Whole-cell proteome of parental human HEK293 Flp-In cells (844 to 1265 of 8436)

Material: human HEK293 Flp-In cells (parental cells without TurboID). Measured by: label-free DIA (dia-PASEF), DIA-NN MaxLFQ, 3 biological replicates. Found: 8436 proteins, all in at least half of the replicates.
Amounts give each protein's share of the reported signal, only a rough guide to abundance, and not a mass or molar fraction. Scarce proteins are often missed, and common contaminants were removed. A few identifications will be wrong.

UQCRC2 – Cytochrome b-c1 complex subunit 2, mitochondrial; 0.025%
VPS35 – Vacuolar protein sorting-associated protein 35; 0.025%
MPI – Mannose-6-phosphate isomerase; 0.025%
ME2 – NAD-dependent malic enzyme, mitochondrial; 0.025%
NDUFV1 – NADH dehydrogenase [ubiquinone] flavoprotein 1, mitochondrial; 0.025%
SORD – Sorbitol dehydrogenase; 0.025%
COX6C – Cytochrome c oxidase subunit 6C; 0.025%
UAP1 – UDP-N-acetylhexosamine pyrophosphorylase; 0.025%
GTF2F1 – General transcription factor IIF subunit 1; 0.025%
NDUFS3 – NADH dehydrogenase [ubiquinone] iron-sulfur protein 3, mitochondrial; 0.025%
FABP5 – Fatty acid-binding protein 5; 0.025%
AIP – AH receptor-interacting protein; 0.025%
SRSF6 – Serine/arginine-rich splicing factor 6; 0.025%
RALY – RNA-binding protein Raly; 0.025%
NAA15 – N-alpha-acetyltransferase 15, NatA auxiliary subunit; 0.025%
KPNA6 – Importin subunit alpha-7; 0.025%
OXCT1 – Succinyl-CoA:3-ketoacid coenzyme A transferase 1, mitochondrial; 0.025%
SLIRP – SRA stem-loop-interacting RNA-binding protein, mitochondrial; 0.025%
IPO9 – Importin-9; 0.025%
DLAT – Dihydrolipoyllysine-residue acetyltransferase component of pyruvate dehydrogenase complex, mitochondrial; 0.025%
HNRNPUL1 – Heterogeneous nuclear ribonucleoprotein U-like protein 1; 0.024%
FAM98B – Protein FAM98B; 0.024%
PPIL1 – Peptidyl-prolyl cis-trans isomerase-like 1; 0.024%
AKIRIN2 – Akirin-2; 0.024%
NKRF – NF-kappa-B-repressing factor; 0.024%
QARS1 – Glutamine--tRNA ligase; 0.024%
PPIH – Peptidyl-prolyl cis-trans isomerase H; 0.024%
SPTBN1 – Spectrin beta chain, non-erythrocytic 1; 0.024%
NEDD8 – Ubiquitin-like protein NEDD8; 0.024%
CCDC124 – Coiled-coil domain-containing protein 124; 0.024%
ATXN10 – Ataxin-10; 0.024%
CLPP – ATP-dependent Clp protease proteolytic subunit, mitochondrial; 0.024%
PITPNB – Phosphatidylinositol transfer protein beta isoform; 0.024%
PDLIM5 – PDZ and LIM domain protein 5; 0.024%
HSPA4L – Heat shock 70 kDa protein 4L; 0.024%
MAP2K1 – Dual specificity mitogen-activated protein kinase kinase 1; 0.024%
SKP1 – S-phase kinase-associated protein 1; 0.024%
DARS2 – Aspartate--tRNA ligase, mitochondrial; 0.024%
POLD1 – DNA polymerase delta catalytic subunit; 0.024%
HSPBP1 – Hsp70-binding protein 1; 0.024%
SSR4 – Translocon-associated protein subunit delta; 0.024%
TOMM40 – Mitochondrial import receptor subunit TOM40 homolog; 0.024%
SBNO1 – Protein strawberry notch homolog 1; 0.024%
SF3B5 – Splicing factor 3B subunit 5; 0.024%
HADHB – Trifunctional enzyme subunit beta, mitochondrial; 0.024%
ACTL6A – Actin-like protein 6A; 0.024%
HSD17B4 – Peroxisomal multifunctional enzyme type 2; 0.024%
HNRNPUL2 – Heterogeneous nuclear ribonucleoprotein U-like protein 2; 0.024%
KPNA3 – Importin subunit alpha-4; 0.024%
CBX5 – Chromobox protein homolog 5; 0.024%
VPS26A – Vacuolar protein sorting-associated protein 26A; 0.024%
NDUFA9 – NADH dehydrogenase [ubiquinone] 1 alpha subcomplex subunit 9, mitochondrial; 0.024%
IPO4 – Importin-4; 0.024%
ADISSP – Adipose-secreted signaling protein; 0.024%
GRK2 – Beta-adrenergic receptor kinase 1; 0.024%
TMCO1 – Calcium load-activated calcium channel; 0.024%
PCNP – PEST proteolytic signal-containing nuclear protein; 0.024%
WDR1 – WD repeat-containing protein 1; 0.024%
RPS27L – Ribosomal protein eS27-like; 0.024%
GK – Glycerol kinase; 0.024%
PSMD8 – 26S proteasome non-ATPase regulatory subunit 8; 0.023%
NUDT19 – Acyl-coenzyme A diphosphatase NUDT19; 0.023%
PDCD4 – Programmed cell death protein 4; 0.023%
PABPN1 – Polyadenylate-binding protein 2; 0.023%
XPO5 – Exportin-5; 0.023%
CARM1 – Histone-arginine methyltransferase CARM1; 0.023%
DNM1L – Dynamin-1-like protein; 0.023%
IDH1 – Isocitrate dehydrogenase [NADP] cytoplasmic; 0.023%
COPB2 – Coatomer subunit beta'; 0.023%
COLGALT1 – Procollagen galactosyltransferase 1; 0.023%
SNRPD1 – Small nuclear ribonucleoprotein Sm D1; 0.023%
NUP155 – Nuclear pore complex protein Nup155; 0.023%
ARF4 – ADP-ribosylation factor 4; 0.023%
PFKL – ATP-dependent 6-phosphofructokinase, liver type; 0.023%
CSNK2A1 – Casein kinase II subunit alpha; 0.023%
SUGT1 – Protein SGT1 homolog; 0.023%
CYC1 – Cytochrome c1, heme protein, mitochondrial; 0.023%
SEC61G – Protein transport protein Sec61 subunit gamma; 0.023%
ATP6V1E1 – V-type proton ATPase subunit E 1; 0.023%
EXOSC4 – Exosome complex component RRP41; 0.023%
PFDN6 – Prefoldin subunit 6; 0.023%
CSK – Tyrosine-protein kinase CSK; 0.023%
UBE2E1 – Ubiquitin-conjugating enzyme E2 E1; 0.023%
CD2BP2 – CD2 antigen cytoplasmic tail-binding protein 2; 0.023%
PLP2 – Proteolipid protein 2; 0.023%
STK26 – Serine/threonine-protein kinase 26; 0.023%
SLC25A5 – ADP/ATP translocase 2; 0.023%
SRSF11 – Serine/arginine-rich splicing factor 11; 0.023%
ATP5MK – ATP synthase F(0) complex subunit k, mitochondrial; 0.023%
ATP1B3 – Sodium/potassium-transporting ATPase subunit beta-3; 0.023%
CIRBP – Cold-inducible RNA-binding protein; 0.023%
TSN – Translin; 0.023%
CHMP4B – Charged multivesicular body protein 4b; 0.023%
ANXA2 – Annexin A2; 0.023%
ARHGEF2 – Rho guanine nucleotide exchange factor 2; 0.023%
SPTAN1 – Spectrin alpha chain, non-erythrocytic 1; 0.023%
PYCR2 – Pyrroline-5-carboxylate reductase 2; 0.022%
LASP1 – LIM and SH3 domain protein 1; 0.022%
SEPTIN11 – Septin-11; 0.022%
UBE2S – Ubiquitin-conjugating enzyme E2 S; 0.022%
UBAP2L – Ubiquitin-associated protein 2-like; 0.022%
SH3BGRL3 – SH3 domain-binding glutamic acid-rich-like protein 3; 0.022%
PCBD1 – Pterin-4-alpha-carbinolamine dehydratase; 0.022%
CSDE1 – Cold shock domain-containing protein E1; 0.022%
GET3 – ATPase GET3; 0.022%
SCAMP3 – Secretory carrier-associated membrane protein 3; 0.022%
DAD1 – Dolichyl-diphosphooligosaccharide--protein glycosyltransferase subunit DAD1; 0.022%
TOP1 – DNA topoisomerase 1; 0.022%
ATAD3B – ATPase family AAA domain-containing protein 3B; 0.022%
KLC1 – Kinesin light chain 1; 0.022%
ALDH1B1 – Aldehyde dehydrogenase X, mitochondrial; 0.022%
TLN1 – Talin-1; 0.022%
SEPHS1 – Selenide, water dikinase 1; 0.022%
TRMT112 – Multifunctional methyltransferase subunit TRM112-like protein; 0.022%
SEC61B – Protein transport protein Sec61 subunit beta; 0.022%
KIFBP – KIF-binding protein; 0.022%
MAP1B – Microtubule-associated protein 1B; 0.022%
SART1 – U4/U6.U5 tri-snRNP-associated protein 1; 0.022%
ERLIN2 – Erlin-2; 0.022%
STAU1 – Double-stranded RNA-binding protein Staufen homolog 1; 0.022%
RECQL – ATP-dependent DNA helicase Q1; 0.022%
HK1 – Hexokinase-1; 0.022%
DNM2 – Dynamin-2; 0.022%
SSR1 – Translocon-associated protein subunit alpha; 0.022%
SKIC8 – Superkiller complex protein 8; 0.022%
TCERG1 – Transcription elongation regulator 1; 0.022%
NAA50 – N-alpha-acetyltransferase 50; 0.022%
NOB1 – RNA-binding protein NOB1; 0.022%
GNB2 – Guanine nucleotide-binding protein G(I)/G(S)/G(T) subunit beta-2; 0.022%
SEPTIN7 – Septin-7; 0.022%
ATP6V1B2 – V-type proton ATPase subunit B, brain isoform; 0.022%
TRAPPC3 – Trafficking protein particle complex subunit 3; 0.022%
WDR18 – WD repeat-containing protein 18; 0.022%
SH3GL1 – Endophilin-A2; 0.022%
UCK2 – Uridine-cytidine kinase 2; 0.022%
CNDP2 – Cytosolic non-specific dipeptidase; 0.022%
CACUL1 – CDK2-associated and cullin domain-containing protein 1; 0.021%
ACTR1A – Alpha-centractin; 0.021%
DCXR – L-xylulose reductase; 0.021%
UBFD1 – Ubiquitin domain-containing protein UBFD1; 0.021%
SERPINB6 – Serpin B6; 0.021%
SUPT5H – Transcription elongation factor SPT5; 0.021%
HEBP1 – Heme-binding protein 1; 0.021%
SUCLG1 – Succinate--CoA ligase [ADP/GDP-forming] subunit alpha, mitochondrial; 0.021%
TYMS – Thymidylate synthase; 0.021%
STT3A – Dolichyl-diphosphooligosaccharide--protein glycosyltransferase subunit STT3A; 0.021%
NIPSNAP1 – Protein NipSnap homolog 1; 0.021%
POLR2B – DNA-directed RNA polymerase II subunit RPB2; 0.021%
BZW2 – eIF5-mimic protein 1; 0.021%
HUWE1 – E3 ubiquitin-protein ligase HUWE1; 0.021%
RFC5 – Replication factor C subunit 5; 0.021%
NDUFA13 – NADH dehydrogenase [ubiquinone] 1 alpha subcomplex subunit 13; 0.021%
ARPC3 – Actin-related protein 2/3 complex subunit 3; 0.021%
KDM2A – Lysine-specific demethylase 2A; 0.021%
GNPDA1 – Glucosamine-6-phosphate deaminase 1; 0.021%
PGM1 – Phosphoglucomutase-1; 0.021%
ARHGEF1 – Rho guanine nucleotide exchange factor 1; 0.021%
EPB41L2 – Band 4.1-like protein 2; 0.021%
PPP5C – Serine/threonine-protein phosphatase 5; 0.021%
DPYSL2 – Dihydropyrimidinase-related protein 2; 0.021%
GTPBP4 – GTP-binding protein 4; 0.021%
TPP2 – Tripeptidyl-peptidase 2; 0.021%
HDAC2 – Histone deacetylase 2; 0.021%
MCAM – Cell surface glycoprotein MUC18; 0.021%
ETFDH – Electron transfer flavoprotein-ubiquinone oxidoreductase, mitochondrial; 0.021%
PPP2CA – Serine/threonine-protein phosphatase 2A catalytic subunit alpha isoform; 0.021%
ARL3 – ADP-ribosylation factor-like protein 3; 0.021%
CPSF7 – Cleavage and polyadenylation specificity factor subunit 7; 0.021%
FH – Fumarate hydratase, mitochondrial; 0.021%
DDX18 – ATP-dependent RNA helicase DDX18; 0.021%
CNBP – CCHC-type zinc finger nucleic acid binding protein; 0.021%
MYCBP – c-Myc-binding protein; 0.021%
NDUFS7 – NADH dehydrogenase [ubiquinone] iron-sulfur protein 7, mitochondrial; 0.021%
HELB – DNA helicase B; 0.021%
ACO1 – Cytoplasmic aconitate hydratase; 0.021%
SYAP1 – Synapse-associated protein 1; 0.021%
NANS – N-acetylneuraminate-9-phosphate synthase; 0.021%
BBS7 – BBSome complex member BBS7; 0.021%
ADH5 – Alcohol dehydrogenase class-3; 0.021%
CFL2 – Cofilin-2; 0.021%
PATJ – InaD-like protein; 0.021%
MCM8 – DNA helicase MCM8; 0.021%
CPSF6 – Cleavage and polyadenylation specificity factor subunit 6; 0.021%
KNL1 – Outer kinetochore KNL1 complex subunit KNL1; 0.021%
DCP1A – mRNA-decapping enzyme 1A; 0.021%
TXNRD1 – Thioredoxin reductase 1, cytoplasmic; 0.021%
NAP1L4 – Nucleosome assembly protein 1-like 4; 0.021%
RAB6A – Ras-related protein Rab-6A; 0.021%
YTHDF2 – YTH domain-containing family protein 2; 0.021%
GABARAPL2 – Gamma-aminobutyric acid receptor-associated protein-like 2; 0.021%
UROD – Uroporphyrinogen decarboxylase; 0.021%
PRPF3 – U4/U6 small nuclear ribonucleoprotein Prp3; 0.021%
PSMD14 – 26S proteasome non-ATPase regulatory subunit 14; 0.021%
PSMD7 – 26S proteasome non-ATPase regulatory subunit 7; 0.021%
FAM50A – Protein FAM50A; 0.02%
NOP58 – Nucleolar protein 58; 0.02%
NUCKS1 – Nuclear ubiquitous casein and cyclin-dependent kinase substrate 1; 0.02%
EIF5B – Eukaryotic translation initiation factor 5B; 0.02%
PRKCA – Protein kinase C alpha type; 0.02%
BRIX1 – Ribosome biogenesis protein BRX1 homolog; 0.02%
LSM4 – U6 snRNA-associated Sm-like protein LSm4; 0.02%
CAPZA2 – F-actin-capping protein subunit alpha-2; 0.02%
CHD4 – Chromodomain-helicase-DNA-binding protein 4; 0.02%
USP9X – Ubiquitin carboxyl-terminal hydrolase 9X; 0.02%
HNRNPH2 – Heterogeneous nuclear ribonucleoprotein H2; 0.02%
SEC23IP – SEC23-interacting protein; 0.02%
COPB1 – Coatomer subunit beta; 0.02%
PRIM1 – DNA primase small subunit; 0.02%
ACO2 – Aconitate hydratase, mitochondrial; 0.02%
MYG1 – MYG1 exonuclease; 0.02%
ITGB1 – Integrin beta-1; 0.02%
ELOB – Elongin-B; 0.02%
XPNPEP1 – Xaa-Pro aminopeptidase 1; 0.02%
SON – Protein SON; 0.02%
UPF1 – Regulator of nonsense transcripts 1; 0.02%
EPPK1 – Epiplakin; 0.02%
TFRC – Transferrin receptor protein 1; 0.02%
GRB2 – Growth factor receptor-bound protein 2; 0.02%
MIOS – GATOR2 complex protein MIOS; 0.02%
RAB13 – Ras-related protein Rab-13; 0.02%
GRSF1 – G-rich sequence factor 1; 0.02%
AK6 – Adenylate kinase isoenzyme 6; 0.02%
PMPCB – Mitochondrial-processing peptidase subunit beta; 0.02%
SMU1 – WD40 repeat-containing protein SMU1; 0.02%
DDAH1 – N(G),N(G)-dimethylarginine dimethylaminohydrolase 1; 0.02%
RTRAF – RNA transcription, translation and transport factor protein; 0.02%
UBL4A – Ubiquitin-like protein 4A; 0.02%
ADRM1 – Proteasomal ubiquitin receptor ADRM1; 0.02%
TP53 – Cellular tumor antigen p53; 0.02%
CTSB – Cathepsin B; 0.02%
SMC3 – Structural maintenance of chromosomes protein 3; 0.02%
PRPF31 – U4/U6 small nuclear ribonucleoprotein Prp31; 0.02%
COA6 – Cytochrome c oxidase assembly factor 6 homolog; 0.02%
CSNK1E – Casein kinase I isoform epsilon; 0.02%
C2orf76 – UPF0538 protein C2orf76; 0.02%
NDUFA5 – NADH dehydrogenase [ubiquinone] 1 alpha subcomplex subunit 5; 0.02%
VIRMA – Protein virilizer homolog; 0.02%
EXOSC3 – Exosome complex component RRP40; 0.02%
HCFC1 – Host cell factor 1; 0.02%
NARS2 – Asparaginyl-tRNA synthetase; 0.02%
PRPF6 – Pre-mRNA-processing factor 6; 0.02%
TRAPPC12 – Trafficking protein particle complex subunit 12; 0.02%
GSPT2 – Eukaryotic peptide chain release factor GTP-binding subunit ERF3B; 0.02%
COPS4 – COP9 signalosome complex subunit 4; 0.02%
TM7SF3 – Transmembrane 7 superfamily member 3; 0.02%
ME1 – NADP-dependent malic enzyme; 0.02%
KIAA1671 – Uncharacterized protein KIAA1671; 0.019%
NDUFS8 – NADH dehydrogenase [ubiquinone] iron-sulfur protein 8, mitochondrial; 0.019%
TMEM33 – Transmembrane protein 33; 0.019%
DCTN1 – Dynactin subunit 1; 0.019%
MYEF2 – Myelin expression factor 2; 0.019%
TES – Testin; 0.019%
ABCF2 – ATP-binding cassette sub-family F member 2; 0.019%
NMT1 – Glycylpeptide N-tetradecanoyltransferase 1; 0.019%
PRPF40A – Pre-mRNA-processing factor 40 homolog A; 0.019%
MAPK1 – Mitogen-activated protein kinase 1; 0.019%
NT5DC2 – 5'-nucleotidase domain-containing protein 2; 0.019%
RFC2 – Replication factor C subunit 2; 0.019%
SEC22B – Vesicle-trafficking protein SEC22b; 0.019%
SNX3 – Sorting nexin-3; 0.019%
APIP – Methylthioribulose-1-phosphate dehydratase; 0.019%
SRP54 – Signal recognition particle subunit SRP54; 0.019%
MRPS23 – Small ribosomal subunit protein mS23; 0.019%
NSF – Vesicle-fusing ATPase; 0.019%
FUBP3 – Far upstream element-binding protein 3; 0.019%
EIF1AX – Eukaryotic translation initiation factor 1A, X-chromosomal; 0.019%
BAG2 – BAG family molecular chaperone regulator 2; 0.019%
PNN – Pinin; 0.019%
IDE – Insulin-degrading enzyme; 0.019%
AP1B1 – AP-1 complex subunit beta-1; 0.019%
RDX – Radixin; 0.019%
ITPA – Inosine triphosphate pyrophosphatase; 0.019%
ARF5 – ADP-ribosylation factor 5; 0.019%
ANXA1 – Annexin A1; 0.019%
CBR3 – Carbonyl reductase [NADPH] 3; 0.019%
PIK3R4 – Phosphoinositide 3-kinase regulatory subunit 4; 0.019%
COX7C – Cytochrome c oxidase subunit 7C, mitochondrial; 0.019%
CBX1 – Chromobox protein homolog 1; 0.019%
SLC25A13 – Electrogenic aspartate/glutamate antiporter SLC25A13, mitochondrial; 0.019%
LYRM4 – LYR motif-containing protein 4; 0.019%
ENAH – Protein enabled homolog; 0.019%
EDC4 – Enhancer of mRNA-decapping protein 4; 0.019%
SAR1A – Small COPII coat GTPase SAR1A; 0.019%
NNT – NAD(P) transhydrogenase, mitochondrial; 0.019%
ACOT13 – Acyl-coenzyme A thioesterase 13; 0.019%
TSR1 – Pre-rRNA-processing protein TSR1 homolog; 0.019%
RPL7L1 – Ribosomal protein uL30-like; 0.019%
HBS1L – HBS1-like protein; 0.019%
COPS5 – COP9 signalosome complex subunit 5; 0.019%
GLUD1 – Glutamate dehydrogenase 1, mitochondrial; 0.019%
TSFM – Elongation factor Ts, mitochondrial; 0.019%
GNG12 – Guanine nucleotide-binding protein G(I)/G(S)/G(O) subunit gamma-12; 0.019%
AKR7A2 – Aflatoxin B1 aldehyde reductase member 2; 0.019%
LSM8 – U6 snRNA-associated Sm-like protein LSm8; 0.019%
GNAI3 – Guanine nucleotide-binding protein G(i) subunit alpha-3; 0.019%
ACBD5 – Acyl-CoA-binding domain-containing protein 5; 0.019%
IDH3B – Isocitrate dehydrogenase [NAD] subunit beta, mitochondrial; 0.019%
NENF – Neudesin; 0.019%
SRSF10 – Serine/arginine-rich splicing factor 10; 0.019%
TIMM8B – Mitochondrial import inner membrane translocase subunit Tim8 B; 0.019%
PAK4 – Serine/threonine-protein kinase PAK 4; 0.019%
HM13 – Signal peptide peptidase; 0.019%
PAIP1 – Polyadenylate-binding protein-interacting protein 1; 0.019%
CAPNS1 – Calpain small subunit 1; 0.019%
GRWD1 – Glutamate-rich WD repeat-containing protein 1; 0.019%
HDLBP – Vigilin; 0.019%
DIS3 – Exosome complex exonuclease RRP44; 0.019%
PRKAR1B – cAMP-dependent protein kinase type I-beta regulatory subunit; 0.018%
RAB35 – Ras-related protein Rab-35; 0.018%
ALDH1A2 – Retinal dehydrogenase 2; 0.018%
PHF6 – PHD finger protein 6; 0.018%
CHAF1B – Chromatin assembly factor 1 subunit B; 0.018%
WDR36 – WD repeat-containing protein 36; 0.018%
SMARCA5 – SWI/SNF-related matrix-associated actin-dependent regulator of chromatin subfamily A member 5; 0.018%
PPP1CB – Serine/threonine-protein phosphatase PP1-beta catalytic subunit; 0.018%
GPX4 – Phospholipid hydroperoxide glutathione peroxidase GPX4; 0.018%
POFUT1 – GDP-fucose protein O-fucosyltransferase 1; 0.018%
LYPLA1 – Acyl-protein thioesterase 1; 0.018%
DBNL – Drebrin-like protein; 0.018%
DDX50 – ATP-dependent RNA helicase DDX50; 0.018%
DNMT1 – DNA (cytosine-5)-methyltransferase 1; 0.018%
SAFB2 – Scaffold attachment factor B2; 0.018%
SLC25A6 – ADP/ATP translocase 3; 0.018%
LAMP1 – Lysosome-associated membrane glycoprotein 1; 0.018%
SMC4 – Structural maintenance of chromosomes protein 4; 0.018%
TIPRL – TIP41-like protein; 0.018%
CHORDC1 – Cysteine and histidine-rich domain-containing protein 1; 0.018%
NOP56 – Nucleolar protein 56; 0.018%
TRIP13 – Pachytene checkpoint protein 2 homolog; 0.018%
IGF2BP2 – Insulin-like growth factor 2 mRNA-binding protein 2; 0.018%
GLA – Alpha-galactosidase A; 0.018%
NDUFS2 – NADH dehydrogenase [ubiquinone] iron-sulfur protein 2, mitochondrial; 0.018%
TPR – Nucleoprotein TPR; 0.018%
ABCD3 – ATP-binding cassette sub-family D member 3; 0.018%
SNRNP40 – U5 small nuclear ribonucleoprotein 40 kDa protein; 0.018%
RAB10 – Ras-related protein Rab-10; 0.018%
CRABP2 – Cellular retinoic acid-binding protein 2; 0.018%
PRKAR2A – cAMP-dependent protein kinase type II-alpha regulatory subunit; 0.018%
SMNDC1 – Survival of motor neuron-related-splicing factor 30; 0.018%
ACADSB – Short/branched chain specific acyl-CoA dehydrogenase, mitochondrial; 0.018%
ATAD1 – Outer mitochondrial transmembrane helix translocase; 0.018%
NUP210 – Nuclear pore membrane glycoprotein 210; 0.018%
AK1 – Adenylate kinase isoenzyme 1; 0.018%
MTA2 – Metastasis-associated protein MTA2; 0.018%
USP39 – Ubiquitin carboxyl-terminal hydrolase 39; 0.018%
NSFL1C – NSFL1 cofactor p47; 0.018%
TXNL1 – Thioredoxin-like protein 1; 0.018%
DLST – Dihydrolipoyllysine-residue succinyltransferase component of 2-oxoglutarate dehydrogenase complex, mitochondrial; 0.018%
TCEA1 – Transcription elongation factor A protein 1; 0.018%
COPG1 – Coatomer subunit gamma-1; 0.018%
CNN3 – Calponin-3; 0.018%
PSMD9 – 26S proteasome non-ATPase regulatory subunit 9; 0.018%
DENR – Density-regulated protein; 0.018%
ARPP19 – cAMP-regulated phosphoprotein 19; 0.018%
WBP2 – WW domain-binding protein 2; 0.018%
DNPH1 – 5-hydroxymethyl-dUMP N-hydrolase; 0.018%
MRPS22 – Small ribosomal subunit protein mS22; 0.018%
CHTOP – Chromatin target of PRMT1 protein; 0.018%
RAD23B – UV excision repair protein RAD23 homolog B; 0.018%
CELF1 – CUGBP Elav-like family member 1; 0.018%
DIABLO – Diablo IAP-binding mitochondrial protein; 0.018%
CROCC – Rootletin; 0.018%
RPS26 – Small ribosomal subunit protein eS26; 0.018%
ANXA7 – Annexin A7; 0.018%
AKAP12 – A-kinase anchor protein 12; 0.018%
LUC7L3 – Luc7-like protein 3; 0.018%
CLINT1 – Clathrin interactor 1; 0.018%
DDX42 – ATP-dependent RNA helicase DDX42; 0.018%
ATP6V1G1 – V-type proton ATPase subunit G 1; 0.018%
TECR – Very-long-chain enoyl-CoA reductase; 0.018%
PGM3 – Phosphoacetylglucosamine mutase; 0.018%
PWP2 – Periodic tryptophan protein 2 homolog; 0.018%
SEC61A1 – Protein transport protein Sec61 subunit alpha isoform 1; 0.018%
RABGGTA – Geranylgeranyl transferase type-2 subunit alpha; 0.018%
ITPR3 – Inositol 1,4,5-trisphosphate-gated calcium channel ITPR3; 0.018%
SRP68 – Signal recognition particle subunit SRP68; 0.018%
PREP – Prolyl endopeptidase; 0.018%
SEPTIN9 – Septin-9; 0.018%
CAST – Calpastatin; 0.018%
SNW1 – SNW domain-containing protein 1; 0.018%
BRD2 – Bromodomain-containing protein 2; 0.018%
PIN1 – Peptidyl-prolyl cis-trans isomerase NIMA-interacting 1; 0.018%
AP2B1 – AP-2 complex subunit beta; 0.018%
ELAC2 – Zinc phosphodiesterase ELAC protein 2; 0.018%
ISOC1 – Isochorismatase domain-containing protein 1; 0.017%
COASY – Bifunctional coenzyme A synthase; 0.017%
MYO6 – Unconventional myosin-VI; 0.017%
BCCIP – BRCA2 and CDKN1A-interacting protein; 0.017%
GARRE1 – Granule associated Rac and RHOG effector protein 1; 0.017%
ALDH3A2 – Aldehyde dehydrogenase family 3 member A2; 0.017%
TMED2 – Transmembrane emp24 domain-containing protein 2; 0.017%
UQCRB – Cytochrome b-c1 complex subunit 7; 0.017%
ALDH16A1 – Aldehyde dehydrogenase family 16 member A1; 0.017%
SAV1 – Protein salvador homolog 1; 0.017%
DNAAF5 – Dynein axonemal assembly factor 5; 0.017%
TMED9 – Transmembrane emp24 domain-containing protein 9; 0.017%
FLNB – Filamin-B; 0.017%
IDH3G – Isocitrate dehydrogenase [NAD] subunit gamma, mitochondrial; 0.017%
MPDU1 – Mannose-P-dolichol utilization defect 1 protein; 0.017%
RANBP3 – Ran-binding protein 3; 0.017%
CEPT1 – Choline/ethanolaminephosphotransferase 1; 0.017%
DYNC1I2 – Cytoplasmic dynein 1 intermediate chain 2; 0.017%
LIMA1 – LIM domain and actin-binding protein 1; 0.017%
RRP1B – Ribosomal RNA processing protein 1 homolog B; 0.017%
ZNF207 – BUB3-interacting and GLEBS motif-containing protein ZNF207; 0.017%
DNAJB1 – DnaJ homolog subfamily B member 1; 0.017%
TIMM8A – Mitochondrial import inner membrane translocase subunit Tim8 A; 0.017%
BCAT1 – Branched-chain-amino-acid aminotransferase, cytosolic; 0.017%
NHP2 – H/ACA ribonucleoprotein complex subunit 2; 0.017%
CD2AP – CD2-associated protein; 0.017%
BYSL – Bystin; 0.017%
NDUFA8 – NADH dehydrogenase [ubiquinone] 1 alpha subcomplex subunit 8; 0.017%
PLA2G4A – Cytosolic phospholipase A2; 0.017%
ADAR – Double-stranded RNA-specific adenosine deaminase; 0.017%
HSBP1 – Heat shock factor-binding protein 1; 0.017%
AP2A1 – AP-2 complex subunit alpha-1; 0.017%
KIFAP3 – Kinesin-associated protein 3; 0.017%
LETM1 – Mitochondrial proton/calcium exchanger protein; 0.017%
SPDL1 – Protein Spindly; 0.017%
PAK2 – Serine/threonine-protein kinase PAK 2; 0.017%
KIF2A – Kinesin-like protein KIF2A; 0.017%
PPP1CA – Serine/threonine-protein phosphatase PP1-alpha catalytic subunit; 0.017%